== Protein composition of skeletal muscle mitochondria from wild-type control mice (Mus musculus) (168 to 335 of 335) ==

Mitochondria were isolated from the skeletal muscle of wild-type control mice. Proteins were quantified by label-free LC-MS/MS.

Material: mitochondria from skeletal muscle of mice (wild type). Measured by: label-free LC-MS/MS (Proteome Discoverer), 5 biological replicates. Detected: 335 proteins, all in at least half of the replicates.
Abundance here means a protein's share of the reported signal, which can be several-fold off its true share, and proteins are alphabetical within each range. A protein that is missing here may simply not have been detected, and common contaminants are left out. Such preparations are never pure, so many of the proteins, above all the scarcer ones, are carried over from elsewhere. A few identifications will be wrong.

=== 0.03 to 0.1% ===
gene name	protein id	protein name	known location
Acad10	Q8K370	Acyl-CoA dehydrogenase family member 10	
Acad8	D3YTT4	Isobutyryl-CoA dehydrogenase, mitochondrial	
Acadsb	E9Q5L3	Short/branched chain-specific acyl-CoA dehydrogenase, mitochondrial	
Actn3	O88990	Alpha-actinin-3	
Akr1b10	G5E895	Aldo-keto reductase family 1, member B10 (aldose reductase)	
Alb	P07724	Albumin	secreted
Apoo	Q9DCZ4	MICOS complex subunit Mic26	mitochondrion and endoplasmic reticulum
Atp1a2	D3YYN7	Sodium/potassium-transporting ATPase subunit alpha	
Auh	A0A0R4J023	Methylglutaconyl-CoA hydratase, mitochondrial	
Bcat2	A0A1B0GX27	Branched-chain-amino-acid aminotransferase	
Cbr4	Q91VT4	3-oxoacyl-[acyl-carrier-protein] reductase	mitochondrion
Coq6	Q8R1S0	Ubiquinone biosynthesis monooxygenase COQ6, mitochondrial	mitochondrion and Golgi
Coq7	P97478	NADPH-dependent 3-demethoxyubiquinone 3-hydroxylase, mitochondrial	mitochondrion
Dbt	P53395	Lipoamide acyltransferase component of branched-chain alpha-keto acid dehydrogenase complex, mitochondrial	mitochondrion
Dhrs4	Q99LB2	Dehydrogenase/reductase SDR family member 4	peroxisome
Fahd1	Q8R0F8	Oxaloacetate tautomerase FAHD1, mitochondrial	mitochondrion and cytoplasm
Fahd2a	Q3TC72	Oxaloacetate tautomerase Fahd2a, mitochondrial	mitochondrion
Gm10358	A0A1D5RLD8	Glyceraldehyde-3-phosphate dehydrogenase	
Hmgcl	P38060	Hydroxymethylglutaryl-CoA lyase, mitochondrial	mitochondrion and peroxisome
Hsd17b8	P50171	(3R)-3-hydroxyacyl-CoA dehydrogenase	mitochondrion
Letm1	Q9Z2I0	Mitochondrial proton/calcium exchanger protein	mitochondrion
Mmut	P16332	Methylmalonyl-CoA mutase, mitochondrial	mitochondrion and cytoplasm
Mpst	Q99J99	3-mercaptopyruvate sulfurtransferase	cytoplasm and mitochondrion
Myl3	P09542	Myosin light chain 3	
Myom1	Z4YJF5	Myomesin-1	
Ndufa11	A0A3B2W441	NADH dehydrogenase [ubiquinone] 1 alpha subcomplex subunit 11	
Ndufa3	Q9CQ91	NADH dehydrogenase [ubiquinone] 1 alpha subcomplex subunit 3	mitochondrion
Ndufb9	Q9CQJ8	NADH dehydrogenase [ubiquinone] 1 beta subcomplex subunit 9	mitochondrion
Oat	P29758	Ornithine aminotransferase, mitochondrial	mitochondrion
Pcx	G5E8R3	Pyruvate carboxylase	
Pdk2	Q9JK42	[Pyruvate dehydrogenase (acetyl-transferring)] kinase isozyme 2, mitochondrial	mitochondrion
Rab10	P61027	Ras-related protein Rab-10	cytoplasmic vesicle membrane and Golgi
Rpl10a	P53026	Large ribosomal subunit protein uL1	cytoplasm
Slc25a20	Q9Z2Z6	Mitochondrial carnitine/acylcarnitine carrier protein	mitochondrion
Suclg2	Q9Z2I8	Succinate--CoA ligase [GDP-forming] subunit beta, mitochondrial	mitochondrion
Tfam	A0A0R4J1N9	Transcription factor A, mitochondrial	
Timm44	O35857	Mitochondrial import inner membrane translocase subunit TIM44	mitochondrion

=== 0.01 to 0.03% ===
symbol	protein id	protein name	known location
Acot2	Q9QYR9	Acyl-coenzyme A thioesterase 2, mitochondrial	mitochondrion
Acp6	Q8BP40	Lysophosphatidic acid phosphatase type 6	mitochondrion
Afg3l2	Q8JZQ2	Mitochondrial inner membrane m-AAA protease component AFG3L2	mitochondrion
Ak2	Q9WTP6	Adenylate kinase 2, mitochondrial	mitochondrion
Ak3	Q9WTP7	GTP:AMP phosphotransferase AK3, mitochondrial	mitochondrion
Aldh5a1	Q8BWF0	Succinate-semialdehyde dehydrogenase, mitochondrial	mitochondrion
Aldoart1	Q9CPQ9	Fructose-bisphosphate aldolase	
Atad3a	Q925I1	ATPase family AAA domain-containing protein 3A	mitochondrion
Atp2a3	E9Q559	Calcium-transporting ATPase	
Atp5a1	D3Z6F5	ATP synthase subunit alpha	
Bckdha	Q3U3J1	2-oxoisovalerate dehydrogenase subunit alpha	
Bphl	Q8R164	Serine hydrolase BPHL	mitochondrion
Clpp	O88696	ATP-dependent Clp protease proteolytic subunit, mitochondrial	mitochondrion
Coq3	Q8BMS4	Ubiquinone biosynthesis O-methyltransferase, mitochondrial	mitochondrion
Coq5	Q9CXI0	2-methoxy-6-polyprenyl-1,4-benzoquinol methylase, mitochondrial	mitochondrion
Cox17	P56394	Cytochrome c oxidase copper chaperone	mitochondrion and cytoplasm
Csl	Q80X68	Citrate synthase	
Ctsb	P10605	Cathepsin B	lysosome and melanosome
Cyb5b	Q9CQX2	Cytochrome b5 type B	mitochondrion
Cyb5r1	Q9DB73	NADH-cytochrome b5 reductase 1	membrane
Dmac1	Q9CQ00	Distal membrane-arm assembly complex protein 1	mitochondrion
Dnaja3	Q99M87	DnaJ homolog subfamily A member 3, mitochondrial	mitochondrion and cytoplasm
Ech1	O35459	Delta(3,5)-Delta(2,4)-dienoyl-CoA isomerase, mitochondrial	mitochondrion and peroxisome
Echdc3	Q9D7J9	Enoyl-CoA hydratase domain-containing protein 3, mitochondrial	mitochondrion
Eci2	Q9WUR2	Enoyl-CoA delta isomerase 2	mitochondrion and peroxisome
Ethe1	Q9DCM0	Persulfide dioxygenase ETHE1, mitochondrial	cytoplasm and nucleus
Fars2	Q99M01	Phenylalanine--tRNA ligase, mitochondrial	mitochondrion
Fdx1	P46656	Adrenodoxin, mitochondrial	mitochondrion
Fis1	G3X9U9	Mitochondrial fission 1 protein	
Gcdh	A0A0A0MQ68	Glutaryl-CoA dehydrogenase, mitochondrial	
Gfm1	Q8K0D5	Elongation factor G, mitochondrial	mitochondrion
Glrx5	A0A1Y7VN70	Glutaredoxin-related protein 5, mitochondrial	
Gpt2	Q8BGT5	Alanine aminotransferase 2	
Gstk1	Q9DCM2	Glutathione S-transferase kappa 1	mitochondrion
Hint2	Q9D0S9	Adenosine 5'-monophosphoramidase HINT2	mitochondrion
Hsd17b4	P51660	Peroxisomal multifunctional enzyme type 2	peroxisome
Hsdl2	Q2TPA8	Hydroxysteroid dehydrogenase-like protein 2	peroxisome and mitochondrion
Iars2	Q8BIJ6	Isoleucine--tRNA ligase, mitochondrial	mitochondrion
Isoc2a	P85094	Isochorismatase domain-containing protein 2A	cytoplasm and nucleus
L2hgdh	Q91YP0	L-2-hydroxyglutarate dehydrogenase, mitochondrial	mitochondrion
Lactb	Q9EP89	Serine beta-lactamase-like protein LACTB, mitochondrial	mitochondrion
Lap3	Q9CPY7	Cytosol aminopeptidase	cytoplasm
Lypla1	J3QP56	Acyl-protein thioesterase 1	
Macrod1	Q922B1	ADP-ribose glycohydrolase MACROD1	nucleus
Maob	Q8BW75	Amine oxidase [flavin-containing] B	mitochondrion
Mccc1	Q99MR8	Methylcrotonoyl-CoA carboxylase subunit alpha, mitochondrial	mitochondrion
Mccc2	Q3ULD5	Methylcrotonoyl-CoA carboxylase beta chain, mitochondrial	mitochondrion
Mcee	Q9D1I5	Methylmalonyl-CoA epimerase, mitochondrial	mitochondrion
Me3	Q8BMF3	NADP-dependent malic enzyme, mitochondrial	mitochondrion
Mecr	Q9DCS3	Enoyl-[acyl-carrier-protein] reductase, mitochondrial	mitochondrion
Mrpl12	Q9DB15	Large ribosomal subunit protein bL12m	mitochondrion
Mrps27	Q8BK72	Small ribosomal subunit protein mS27	cytoplasm and mitochondrion
Mrps36	Q9D6T9	28S ribosomal protein S36, mitochondrial	
Msrb2	Q78J03	Methionine-R-sulfoxide reductase B2, mitochondrial	mitochondrion
Mtfp1	Q9CRB8	Mitochondrial fission process protein 1	mitochondrion
Mtres1	Q9CQF4	Mitochondrial transcription rescue factor 1	mitochondrion
Mtx2	O88441	Metaxin-2	mitochondrion
Mybpc1	A0A571BEN1	Myosin-binding protein C, slow-type	
Myom2	Q14BI5	Myomesin 2	
Ndufab1	F8WJ64	Acyl carrier protein	
Ndufb1	P0DN34	NADH dehydrogenase [ubiquinone] 1 beta subcomplex subunit 1	mitochondrion
Ndufb6	Q3UIU2	NADH dehydrogenase [ubiquinone] 1 beta subcomplex subunit 6	mitochondrion
Ndufs7	Q9DC70	NADH dehydrogenase [ubiquinone] iron-sulfur protein 7, mitochondrial	mitochondrion
Nfs1	Q9Z1J3	Cysteine desulfurase	mitochondrion
Pdk4	O70571	[Pyruvate dehydrogenase (acetyl-transferring)] kinase isozyme 4, mitochondrial	mitochondrion
Pdpr	Q7TSQ8	Pyruvate dehydrogenase phosphatase regulatory subunit, mitochondrial	mitochondrion
Pgam2	O70250	Phosphoglycerate mutase 2	
Pkm	P52480	Pyruvate kinase PKM	cytoplasm and nucleus
Pmpca	Q9DC61	Mitochondrial-processing peptidase subunit alpha	mitochondrion
Pmpcb	Q9CXT8	Mitochondrial-processing peptidase subunit beta	mitochondrion
Ppa2	Q91VM9	Inorganic pyrophosphatase 2, mitochondrial	mitochondrion
Ppif	Q99KR7	Peptidyl-prolyl cis-trans isomerase F, mitochondrial	mitochondrion
Prxl2b	Q9DB60	Prostamide/prostaglandin F synthase	cytoplasm and cytosol
Ptgr3	Q8BGC4	Prostaglandin reductase-3	peroxisome
Ptrh2	Q8R2Y8	Peptidyl-tRNA hydrolase 2, mitochondrial	mitochondrion
Q8VE95	Q8VE95	UPF0598 protein C8orf82 homolog	
Rmdn1	Q9DCV4	Regulator of microtubule dynamics protein 1	cytoplasm and cytoskeleton
Rpl13	P47963	Large ribosomal subunit protein eL13	cytoplasm
Rpl4	Q9D8E6	Large ribosomal subunit protein uL4	cytoplasm
Rpl6	P47911	Large ribosomal subunit protein eL6	cytoplasm and cytosol
Rplp2	P99027	Large ribosomal subunit protein P2	
Rtn4ip1	A0A0R4J0S3	Reticulon-4-interacting protein 1, mitochondrial	
Scp2	P32020	Sterol carrier protein 2	cytoplasm and peroxisome
Slc25a5	P51881	ADP/ATP translocase 2	mitochondrion and membrane
Spryd4	Q91WK1	SPRY domain-containing protein 4	
Srl	Q7TQ48	Sarcalumenin	sarcoplasmic reticulum lumen and sarcoplasmic reticulum membrane
Taco1	Q8K0Z7	Translational activator of cytochrome c oxidase 1	mitochondrion
Timm13	P62075	Mitochondrial import inner membrane translocase subunit Tim13	mitochondrion
Timm50	Q9D880	Mitochondrial import inner membrane translocase subunit TIM50	mitochondrion
Timm8b	P62077	Mitochondrial import inner membrane translocase subunit Tim8 B	mitochondrion
Tst	P52196	Thiosulfate sulfurtransferase	mitochondrion
Vwa8	Q8CC88	von Willebrand factor A domain-containing protein 8	mitochondrion

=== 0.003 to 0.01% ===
gene name	accession	protein	known location
Abcb7	Q61102	Iron-sulfur clusters transporter ABCB7, mitochondrial	mitochondrion
Actb	P60710	Actin, cytoplasmic 1	cytoplasm and cytoskeleton
Bckdk	A0A0U1RNL7	Protein-serine/threonine kinase	
Cat	P24270	Catalase	peroxisome
Dglucy	E9QMK9	D-glutamate cyclase, mitochondrial	
Dnajc11	Q5U458	DnaJ homolog subfamily C member 11	mitochondrion
Dnajc28	E9Q1L7	DnaJ homolog subfamily C member 28	
Ecsit	Q9QZH6	Evolutionarily conserved signaling intermediate in Toll pathway, mitochondrial	cytoplasm and nucleus
Endog	O08600	Endonuclease G, mitochondrial	mitochondrion
Fam136a	A0A0N4SWI4	Protein FAM136A	
Fam210a	Q8BGY7	Protein FAM210A	membrane and mitochondrion
Gstz1	Q9WVL0	Maleylacetoacetate isomerase	cytoplasm
Hdhd2	Q3UGR5	Haloacid dehalogenase-like hydrolase domain-containing protein 2	
Isca2	Q9DCB8	Iron-sulfur cluster assembly 2 homolog, mitochondrial	mitochondrion
Mcat	Q8R3F5	Malonyl-CoA-acyl carrier protein transacylase, mitochondrial	mitochondrion
Mcu	Q3UMR5	Calcium uniporter protein, mitochondrial	mitochondrion
Mfn1	Q811U4	Mitofusin-1	mitochondrion
Mgst3	Q9CPU4	Glutathione S-transferase 3, mitochondrial	mitochondrion
Mrpl1	Q99N96	Large ribosomal subunit protein uL1m	mitochondrion
Mrps28	Q9CY16	Small ribosomal subunit protein bS1m	mitochondrion
Mtnd1	P03888	NADH-ubiquinone oxidoreductase chain 1	mitochondrion
Ndufaf3	Q9JKL4	NADH dehydrogenase [ubiquinone] 1 alpha subcomplex assembly factor 3	nucleus and mitochondrion
Nit2	Q9JHW2	Omega-amidase NIT2	cytoplasm
Oxnad1	Q8VE38	Oxidoreductase NAD-binding domain-containing protein 1	
Ptcd3	Q14C51	Small ribosomal subunit protein mS39	mitochondrion
Rpl12	P35979	Large ribosomal subunit protein uL11	cytoplasm
Rpl15	Q9CZM2	Large ribosomal subunit protein eL15	cytoplasm
Rpl30	P62889	Large ribosomal subunit protein eL30	cytoplasm
Rpl7a	P12970	Large ribosomal subunit protein eL8	cytoplasm
Sgca	P82350	Alpha-sarcoglycan	cell membrane and sarcolemma
Slc25a42	Q8R0Y8	Mitochondrial coenzyme A transporter SLC25A42	mitochondrion
Stoml2	Q99JB2	Stomatin-like protein 2, mitochondrial	cell membrane and mitochondrion
Tha1	Q6XPS7	L-threonine aldolase	
Timm8a1	Q9WVA2	Mitochondrial import inner membrane translocase subunit Tim8 A	mitochondrion
Tpi1	H7BXC3	Triosephosphate isomerase	
Trap1	Q9CQN1	Heat shock protein 75 kDa, mitochondrial	mitochondrion
Tsfm	Q9CZR8	Elongation factor Ts, mitochondrial	mitochondrion
Txn2	G3UZY2	Thioredoxin, mitochondrial	

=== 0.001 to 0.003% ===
symbol	protein id	protein	known location
Tmem126a	Q9D8Y1	Transmembrane protein 126A	mitochondrion